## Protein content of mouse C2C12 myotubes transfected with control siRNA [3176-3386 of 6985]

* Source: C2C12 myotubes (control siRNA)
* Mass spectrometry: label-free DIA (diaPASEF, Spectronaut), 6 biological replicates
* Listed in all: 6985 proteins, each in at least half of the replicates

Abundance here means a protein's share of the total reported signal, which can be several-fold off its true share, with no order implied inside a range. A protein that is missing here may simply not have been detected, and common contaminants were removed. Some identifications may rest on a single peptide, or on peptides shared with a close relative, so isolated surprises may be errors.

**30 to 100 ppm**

| Gene name | Protein name |
| --- | --- |
| Abcd1 | ATP-binding cassette sub-family D member 1 |
| Abraxas2 | BRISC complex subunit Abraxas 2 |
| Adam9 | Disintegrin and metalloproteinase domain-containing protein 9 |
| Adck5 | Uncharacterized aarF domain-containing protein kinase 5 |
| Afap1 | Actin filament-associated protein 1 |
| Akap8l | A-kinase anchor protein 8-like |
| Akap9 | A-kinase anchor protein 9 |
| Anapc2 | Anaphase-promoting complex subunit 2 |
| Ankrd46 | Ankyrin repeat domain-containing protein 46 |
| Apeh | Acylamino-acid-releasing enzyme |
| Aplp2 | Amyloid-like protein 2 |
| Arhgap17 | Rho GTPase-activating protein 17 |
| Arl2 | ADP-ribosylation factor-like protein 2 |
| Ass1 | Argininosuccinate synthase |
| Atp6v1d | V-type proton ATPase subunit D |
| B3glct | Beta-1,3-glucosyltransferase |
| Babam1 | BRISC and BRCA1-A complex member 1 |
| Baz1a | Bromodomain adjacent to zinc finger domain protein 1A |
| Bloc1s4 | Biogenesis of lysosome-related organelles complex 1 subunit 4 |
| Bnip2 | BCL2/adenovirus E1B 19 kDa protein-interacting protein 2 |
| Bola1 | BolA-like protein 1 |
| Brd3 | Bromodomain-containing protein 3 |
| Brix1 | Ribosome biogenesis protein BRX1 homolog |
| C1qc | Complement C1q subcomponent subunit C |
| Calcoco1 | Calcium-binding and coiled-coil domain-containing protein 1 |
| Cast | Calpastatin |
| Ccnt1 | Cyclin-T1 |
| Cdk5rap2 | CDK5 regulatory subunit-associated protein 2 |
| Cdon | Cell adhesion molecule-related/down-regulated by oncogenes |
| Cebpzos | Protein CEBPZOS |
| Chchd1 | Small ribosomal subunit protein mS37 |
| Cln8 | Protein CLN8 |
| Cmip | C-Maf-inducing protein |
| Cmtr1 | Cap-specific mRNA (nucleoside-2'-O-)-methyltransferase 1 |
| Cog5 | Conserved oligomeric Golgi complex subunit 5 |
| Col6a2 | Collagen alpha-2(VI) chain |
| Col6a3 | Collagen, type VI, alpha 3 |
| Cp | Ceruloplasmin |
| Cpsf4 | Cleavage and polyadenylation specific factor 4 isoform 1 |
| Csrp2 | Cysteine and glycine-rich protein 2 |
| Cstf1 | Cleavage stimulation factor subunit 1 |
| Ctif | CBP80/20-dependent translation initiation factor |
| Cwc22 | Pre-mRNA-splicing factor CWC22 homolog |
| Dbnl | Drebrin-like protein |
| Dctn4 | Dynactin subunit 4 |
| Ddx56 | Probable ATP-dependent RNA helicase DDX56 |
| Dnajc8 | DnaJ homolog subfamily C member 8 |
| Drap1 | Dr1-associated corepressor |
| Ebna1bp2 | Probable rRNA-processing protein EBP2 |
| Eci3 | Enoyl-CoA delta isomerase 3, peroxisomal |
| Egfr | Epidermal growth factor receptor |
| Elmsan1 | ELM2 and Myb/SANT-like domain-containing 1 |
| Emb | Embigin |
| Eral1 | GTPase Era, mitochondrial |
| Erfe | Erythroferrone |
| Erlec1 | Endoplasmic reticulum lectin 1 |
| Erlin1 | Erlin-1 |
| Etv6 | Transcription factor ETV6 |
| Exoc2 | Exocyst complex component 2 |
| Exosc10 | Exosome complex component 10 |
| Ext1 | Exostosin-1 |
| Extl3 | Exostosin-like 3 |
| F10 | Coagulation factor X |
| Fabp3 | Fatty acid-binding protein, heart |
| Fah | Fumarylacetoacetase |
| Fam210a | Protein FAM210A |
| Fam234a | Protein FAM234A |
| Fgfr1op2 | FGFR1 oncogene partner 2 homolog |
| Fgfrl1 | Fibroblast growth factor receptor-like 1 |
| Fmr1 | Fragile X messenger ribonucleoprotein 1 |
| Fndc3b | Fibronectin type III domain-containing protein 3B |
| Ftsj3 | pre-rRNA 2'-O-ribose RNA methyltransferase FTSJ3 |
| Gabarapl2 | Gamma-aminobutyric acid receptor-associated protein-like 2 |
| Gatd1 | Glutamine amidotransferase-like class 1 domain-containing protein 1 |
| Gfer | FAD-linked sulfhydryl oxidase ALR |
| Gfpt1 | Glutamine--fructose-6-phosphate aminotransferase [isomerizing] 1 |
| Ggcx | Vitamin K-dependent gamma-carboxylase |
| Git1 | ARF GTPase-activating protein GIT1 |
| Gla | Alpha-galactosidase A |
| Glyr1 | Putative oxidoreductase GLYR1 |
| Gm17455 | Predicted gene, 17455 |
| Gpc6 | Glypican-6 |
| Grcc10 | Protein C10 |
| Gsta4 | Glutathione S-transferase A4 |
| Gtf2b | Transcription initiation factor IIB |
| Gtf3c1 | General transcription factor 3C polypeptide 1 |
| Gtf3c3 | General transcription factor IIIC, polypeptide 3 |
| Hagh | Hydroxyacylglutathione hydrolase, mitochondrial |
| Hsbp1 | Heat shock factor-binding protein 1 |
| Igf2bp2 | Insulin-like growth factor 2 mRNA-binding protein 2 |
| Isca1 | Iron-sulfur cluster assembly 1 homolog, mitochondrial |
| Itfg1 | T-cell immunomodulatory protein |
| Jtb | Protein JTB |
| Kcmf1 | E3 ubiquitin-protein ligase KCMF1 |
| Kyat3 | Kynurenine--oxoglutarate transaminase 3 |
| Layn | Layilin |
| Lox | Protein-lysine 6-oxidase |
| Lrch4 | Leucine-rich repeat and calponin homology domain-containing protein 4 |
| Lsm1 | U6 snRNA-associated Sm-like protein LSm1 |
| Lsm14b | Protein LSM14 homolog B |
| Ly75 | Lymphocyte antigen 75 |
| Macroh2a2 | Core histone macro-H2A.2 |
| Man1a2 | Mannosyl-oligosaccharide 1,2-alpha-mannosidase IB |
| Man2b2 | Epididymis-specific alpha-mannosidase |
| Mical3 | [F-actin]-monooxygenase MICAL3 |
| Mkrn2 | E3 ubiquitin-protein ligase makorin-2 |
| Mlycd | Malonyl-CoA decarboxylase, mitochondrial |
| Mrpl48 | Large ribosomal subunit protein mL48 |
| Mrps18b | Small ribosomal subunit protein mS40 |
| Mrps24 | Small ribosomal subunit protein uS3m |
| Mrps33 | Small ribosomal subunit protein mS33 |
| Mtap | S-methyl-5'-thioadenosine phosphorylase |
| Naa25 | N-alpha-acetyltransferase 25, NatB auxiliary subunit |
| Nae1 | NEDD8-activating enzyme E1 regulatory subunit |
| Ndufaf6 | NADH dehydrogenase (ubiquinone) complex I, assembly factor 6 |
| Nek7 | Serine/threonine-protein kinase Nek7 |
| Nf2 | Merlin |
| Ngly1 | Peptide-N(4)-(N-acetyl-beta-glucosaminyl)asparagine amidase |
| Nlrx1 | NLR family member X1 |
| Npepl1 | Probable aminopeptidase NPEPL1 |
| Nrm | Nurim |
| Nsun4 | 5-cytosine rRNA methyltransferase NSUN4 |
| Nup58 | Nucleoporin p58/p45 |
| Odr4 | Protein odr-4 homolog |
| Pals2 | Protein PALS2 |
| Pars2 | Probable proline--tRNA ligase, mitochondrial |
| Pdcd11 | Protein RRP5 homolog |
| Pepd | Xaa-Pro dipeptidase |
| Plcb4 | 1-phosphatidylinositol 4,5-bisphosphate phosphodiesterase |
| Plpp7 | Inactive phospholipid phosphatase 7 |
| Pnpla6 | Patatin-like phospholipase domain-containing protein 6 |
| Poglut2 | Protein O-glucosyltransferase 2 |
| Poldip3 | Polymerase delta-interacting protein 3 |
| Polr2e | DNA-directed RNA polymerases I, II, and III subunit RPABC1 |
| Pomk | Protein O-mannose kinase |
| Ppp1r14b | Protein phosphatase 1 regulatory subunit 14B |
| Ppp2r5e | Serine/threonine-protein phosphatase 2A 56 kDa regulatory subunit epsilon isoform |
| Prkab2 | 5'-AMP-activated protein kinase subunit beta-2 |
| Prpf40b | Pre-mRNA-processing factor 40 homolog B |
| Ptgr1 | Prostaglandin reductase 1 |
| Ptpn21 | Tyrosine-protein phosphatase non-receptor type 21 |
| Ptprd | Receptor-type tyrosine-protein phosphatase delta |
| Pus1 | Pseudouridylate synthase 1 homolog |
| Q922M7 | Ashwin |
| Rab11fip1 | Rab11 family-interacting protein 1 |
| Rab13 | Ras-related protein Rab-13 |
| Rbm15 | RNA-binding protein 15 |
| Rbx1 | E3 ubiquitin-protein ligase RBX1 |
| Rcl1 | RNA 3'-terminal phosphate cyclase-like protein |
| Retreg3 | Reticulophagy regulator 3 |
| Rhob | Rho-related GTP-binding protein RhoB |
| Rpa1 | Replication protein A 70 kDa DNA-binding subunit |
| Rpp25l | Ribonuclease P protein subunit p25-like protein |
| Rrp1b | Ribosomal RNA processing protein 1 homolog B |
| Rrp9 | U3 small nucleolar RNA-interacting protein 2 |
| Rrs1 | Ribosome biogenesis regulatory protein homolog |
| Samd8 | Sphingomyelin synthase-related protein 1 |
| Sbds | Ribosome maturation protein SBDS |
| Seh1l | Nucleoporin SEH1 |
| Serhl | Serine hydrolase-like protein |
| Serinc1 | Serine incorporator 1 |
| Serpine1 | Plasminogen activator inhibitor 1 |
| Sh3glb2 | Endophilin-B2 |
| Sirt2 | NAD-dependent protein deacetylase sirtuin-2 |
| Slain2 | SLAIN motif-containing protein 2 |
| Slc35f6 | Solute carrier family 35 member F6 |
| Slc4a1ap | Solute carrier family 4 (anion exchanger), member 1, adaptor protein |
| Slk | STE20-like serine/threonine-protein kinase |
| Smarcd2 | SWI/SNF-related matrix-associated actin-dependent regulator of chromatin subfamily D member 2 |
| Smpdl3b | Acid sphingomyelinase-like phosphodiesterase 3b |
| Snap29 | Synaptosomal-associated protein 29 |
| Specc1 | Cytospin-B |
| Spg21 | Maspardin |
| Srpk1 | SRSF protein kinase 1 |
| Ss18 | Protein SSXT |
| Ssu72 | RNA polymerase II subunit A C-terminal domain phosphatase SSU72 |
| St3gal5 | Lactosylceramide alpha-2,3-sialyltransferase |
| Stk17b | Serine/threonine-protein kinase 17B |
| Syngr2 | Synaptogyrin-2 |
| Taf15 | TATA-box-binding protein-associated factor 15 |
| Tars3 | Threonine--tRNA ligase 2, cytoplasmic |
| Tbc1d23 | TBC1 domain family member 23 |
| Tbca | Tubulin-specific chaperone A |
| Tcaf2 | TRPM8 channel-associated factor 2 |
| Tdrd3 | Tudor domain-containing protein 3 |
| Tgfb3 | Transforming growth factor beta-3 proprotein |
| Timm17b | Mitochondrial import inner membrane translocase subunit Tim17-B |
| Timp1 | Metalloproteinase inhibitor 1 |
| Tmem9 | Proton-transporting V-type ATPase complex assembly regulator TMEM9 |
| Tmf1 | TATA element modulatory factor |
| Tnrc6b | Trinucleotide repeat-containing gene 6B protein |
| Tomm34 | Mitochondrial import receptor subunit TOM34 |
| Tor1a | Torsin-1A |
| Tram2 | Translocating chain-associated membrane protein 2 |
| Trappc8 | Trafficking protein particle complex 8 |
| Trim32 | E3 ubiquitin-protein ligase TRIM32 |
| Trim47 | E3 ubiquitin-protein ligase TRIM47 |
| Tspan7 | Tetraspanin-7 |
| Ttyh3 | Protein tweety homolog 3 |
| Txnrd1 | Thioredoxin reductase 1, cytoplasmic |
| Ube2h | Ubiquitin-conjugating enzyme E2 H |
| Ube3c | Ubiquitin-protein ligase E3C |
| Ubxn6 | UBX domain-containing protein 6 |
| Uck2 | Uridine-cytidine kinase 2 |
| Uimc1 | BRCA1-A complex subunit RAP80 |
| Utp14a | U3 small nucleolar RNA-associated protein 14 homolog A |
| Utp18 | U3 small nucleolar RNA-associated protein 18 homolog |
| Uxs1 | UDP-glucuronic acid decarboxylase 1 |
| Vps18 | Vacuolar protein sorting-associated protein 18 homolog |
| Wasf2 | Actin-binding protein WASF2 |
| Zc3hc1 | Zinc finger C3HC-type protein 1 |